SM 20:2;O2/20:0

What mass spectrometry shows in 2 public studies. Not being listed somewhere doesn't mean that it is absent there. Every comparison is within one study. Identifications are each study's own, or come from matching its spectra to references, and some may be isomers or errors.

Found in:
brown adipose tissue (Mus musculus) | 1 study
ear skin (Mus musculus) | 1 study

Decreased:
Spade vs wild type at 10 weeks — ear skin of mice at 10 weeks of age — 1.9x (n=3)